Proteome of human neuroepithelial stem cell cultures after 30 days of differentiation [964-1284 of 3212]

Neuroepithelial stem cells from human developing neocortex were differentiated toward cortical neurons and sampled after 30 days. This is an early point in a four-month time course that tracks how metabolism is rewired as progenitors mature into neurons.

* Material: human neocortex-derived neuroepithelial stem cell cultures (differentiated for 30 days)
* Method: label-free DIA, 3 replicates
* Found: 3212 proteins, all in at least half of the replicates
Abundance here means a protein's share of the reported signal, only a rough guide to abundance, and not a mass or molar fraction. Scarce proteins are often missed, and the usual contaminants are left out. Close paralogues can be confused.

rank	gene name	share (%)
964	GLG1	0.021
965	STAT1	0.021
966	IMPDH2	0.021
967	SRP68	0.021
968	EIF3D	0.021
969	TMED9	0.021
970	KTN1	0.021
971	TMED10	0.021
972	SEC23A	0.021
973	ARPC3	0.021
974	EIF3I	0.021
975	SSR1	0.021
976	ARF3	0.021
977	AP3B1	0.021
978	SORD	0.021
979	UBXN4	0.021
980	GMPPB	0.021
981	PNPT1	0.021
982	BUB3	0.021
983	PSMD12	0.02
984	FKBP4	0.02
985	RAD23A	0.02
986	SYPL1	0.02
987	IARS2	0.02
988	PLXNB2	0.02
989	TLN1	0.02
990	DTYMK	0.02
991	FLOT1	0.02
992	TNPO1	0.02
993	STXBP1	0.02
994	PRPF19	0.02
995	PLBD2	0.02
996	TMEM65	0.02
997	PTGR1	0.02
998	DPP3	0.02
999	SUPV3L1	0.02
1000	PTPRZ1	0.02
1001	VARS1	0.02
1002	WARS1	0.02
1003	PGM3	0.02
1004	SWAP70	0.02
1005	NDUFA4	0.02
1006	CAPNS2	0.02
1007	NME1	0.02
1008	TMPO	0.02
1009	LIMA1	0.02
1010	ARHGAP1	0.02
1011	AHCYL1	0.02
1012	NDUFA9	0.02
1013	ARL8B	0.02
1014	TRIM25	0.02
1015	RANBP1	0.02
1016	UGDH	0.02
1017	USP7	0.02
1018	LYPLA1	0.02
1019	CYCS	0.02
1020	DLAT	0.02
1021	ACSF2	0.02
1022	SUPT16H	0.019
1023	STX12	0.019
1024	PPP3CA	0.019
1025	MAN2B1	0.019
1026	GRSF1	0.019
1027	ARF6	0.019
1028	AIFM1	0.019
1029	FLOT2	0.019
1030	MTPN	0.019
1031	DYNC1LI1	0.019
1032	HUWE1	0.019
1033	UFC1	0.019
1034	PABPN1	0.019
1035	ACOX1	0.019
1036	SEPTIN8	0.019
1037	SNRNP40	0.019
1038	MECP2	0.019
1039	ZNF512	0.019
1040	LSM7	0.019
1041	CROCC	0.019
1042	PACSIN2	0.019
1043	MARCKSL1	0.019
1044	VSNL1	0.019
1045	MAVS	0.019
1046	MTDH	0.019
1047	ALCAM	0.019
1048	NDRG2	0.019
1049	CDC5L	0.019
1050	NCBP1	0.019
1051	EIF3L	0.019
1052	DPYSL4	0.019
1053	EVL	0.019
1054	ATP6AP1	0.019
1055	CRB2	0.018
1056	SMARCA5	0.018
1057	ATP5MF	0.018
1058	NDUFB10	0.018
1059	VPS29	0.018
1060	RANGAP1	0.018
1061	LIMCH1	0.018
1062	FUCA1	0.018
1063	RTN1	0.018
1064	TMEM126A	0.018
1065	GPX4	0.018
1066	BLVRA	0.018
1067	ABCD3	0.018
1068	MACF1	0.018
1069	SERPINB1	0.018
1070	PDHX	0.018
1071	ATP13A1	0.018
1072	TSG101	0.018
1073	NDUFS6	0.018
1074	GRB2	0.018
1075	SUCLG2	0.018
1076	CRYL1	0.018
1077	NCAM1	0.018
1078	ETF1	0.018
1079	NUDT3	0.018
1080	MOGS	0.018
1081	NRBP2	0.018
1082	AK3	0.018
1083	PGAM5	0.018
1084	CSRP1	0.018
1085	DOCK7	0.018
1086	TAGLN3	0.018
1087	DKC1	0.018
1088	HM13	0.018
1089	IPO9	0.018
1090	AHCYL2	0.018
1091	GSDME	0.018
1092	SAMM50	0.018
1093	ATP6V1B1	0.018
1094	IRGQ	0.018
1095	ARSA	0.018
1096	BBS1	0.018
1097	SAR1A	0.018
1098	IARS1	0.018
1099	STAU1	0.018
1100	RAB11B	0.018
1101	ACYP1	0.017
1102	SNX2	0.017
1103	DHX15	0.017
1104	NPEPPS	0.017
1105	HARS1	0.017
1106	SAP18	0.017
1107	BASP1	0.017
1108	GSPT1	0.017
1109	RAP1GDS1	0.017
1110	CLCN7	0.017
1111	DNAJB11	0.017
1112	ATL1	0.017
1113	GUK1	0.017
1114	PTGFRN	0.017
1115	SCAMP3	0.017
1116	PRKAG1	0.017
1117	SORL1	0.017
1118	RETSAT	0.017
1119	SACM1L	0.017
1120	SGTA	0.017
1121	GCN1	0.017
1122	RECQL	0.017
1123	MCCC2	0.017
1124	LSM6	0.017
1125	VPS26B	0.017
1126	GARS1	0.017
1127	NIT2	0.017
1128	CSNK2B	0.017
1129	DNM1L	0.017
1130	COPB1	0.017
1131	IPO5	0.017
1132	BCLAF1	0.017
1133	FUNDC2	0.017
1134	CUL3	0.017
1135	CAST	0.017
1136	SEC24C	0.017
1137	AGPAT5	0.017
1138	ACSF3	0.017
1139	CAPZA1	0.017
1140	RBM14	0.017
1141	RAD50	0.017
1142	RAB2A	0.017
1143	ARL2	0.017
1144	TFAM	0.017
1145	MAOA	0.017
1146	MRPL38	0.017
1147	CBX3	0.017
1148	PON2	0.017
1149	GATD3	0.017
1150	TRIM2	0.017
1151	GPS1	0.017
1152	CLTB	0.017
1153	ITSN1	0.017
1154	NT5C2	0.017
1155	CBX5	0.017
1156	ATIC	0.017
1157	LANCL2	0.017
1158	NUDCD2	0.017
1159	NAE1	0.016
1160	AKT3	0.016
1161	SUMO1	0.016
1162	HDGFL2	0.016
1163	SART3	0.016
1164	EDC4	0.016
1165	MYG1	0.016
1166	DHRS1	0.016
1167	HEATR5A	0.016
1168	MRPL58	0.016
1169	MYEF2	0.016
1170	NDUFS3	0.016
1171	POLDIP3	0.016
1172	ACSL3	0.016
1173	NXN	0.016
1174	RCC2	0.016
1175	GSTK1	0.016
1176	EIF3F	0.016
1177	CYRIB	0.016
1178	PSMC3	0.016
1179	H2BC15	0.016
1180	PPP5C	0.016
1181	AGL	0.016
1182	CYB5R1	0.016
1183	ESYT2	0.016
1184	SGPL1	0.016
1185	CSNK2A3	0.016
1186	SLC25A25	0.016
1187	POFUT2	0.016
1188	FTO	0.016
1189	PDCD6	0.016
1190	CAMK2D	0.016
1191	RAB23	0.016
1192	ATP2B1	0.016
1193	SRC	0.016
1194	IST1	0.016
1195	H1-3	0.016
1196	BTF3L4	0.016
1197	CTSC	0.016
1198	ADSS2	0.016
1199	ANKFY1	0.016
1200	CPQ	0.016
1201	RHOA	0.016
1202	TM7SF2	0.016
1203	MYOF	0.016
1204	IFT122	0.016
1205	SRSF3	0.016
1206	PSMD5	0.016
1207	PPP2R2A	0.015
1208	DCAF8	0.015
1209	FARSA	0.015
1210	ELMOD2	0.015
1211	IGF2BP3	0.015
1212	ARL1	0.015
1213	SLC16A1	0.015
1214	TBC1D17	0.015
1215	EIF3K	0.015
1216	TMOD3	0.015
1217	SAE1	0.015
1218	GYG1	0.015
1219	XPO7	0.015
1220	UBA6	0.015
1221	PYGL	0.015
1222	PRPF6	0.015
1223	MBNL2	0.015
1224	MATN2	0.015
1225	LARP1	0.015
1226	COPG1	0.015
1227	IAH1	0.015
1228	AP1M1	0.015
1229	UBE2Z	0.015
1230	VPS11	0.015
1231	SUGP2	0.015
1232	DCLK2	0.015
1233	RDH14	0.015
1234	EML1	0.015
1235	CTBP1	0.015
1236	EIF3J	0.015
1237	PMPCA	0.015
1238	PAXX	0.015
1239	AAMDC	0.015
1240	EIF4G3	0.015
1241	SUMF2	0.015
1242	NDUFS2	0.015
1243	LMAN1	0.015
1244	FKBP1A	0.015
1245	MVD	0.015
1246	ACIN1	0.015
1247	MTSS2	0.015
1248	AP1G1	0.015
1249	MMUT	0.015
1250	P4HA1	0.015
1251	MRPS18B	0.015
1252	ABCB7	0.015
1253	ENOPH1	0.015
1254	UBE2L3	0.015
1255	PCYOX1L	0.015
1256	GMPPA	0.015
1257	PCCB	0.015
1258	RIC8A	0.015
1259	GCDH	0.015
1260	GPHN	0.015
1261	RBM25	0.015
1262	FMR1	0.015
1263	PRPF31	0.015
1264	MRPL27	0.015
1265	OCIAD2	0.015
1266	PGM2	0.015
1267	CTPS2	0.014
1268	CPSF7	0.014
1269	RRAGA	0.014
1270	NSDHL	0.014
1271	UNC119B	0.014
1272	RAB10	0.014
1273	EIF2AK2	0.014
1274	DNAJC7	0.014
1275	EEA1	0.014
1276	AIMP1	0.014
1277	G3BP2	0.014
1278	SRRM2	0.014
1279	LARS2	0.014
1280	PDE12	0.014
1281	SH3PXD2B	0.014
1282	MVP	0.014
1283	NMT1	0.014
1284	TMEM256	0.014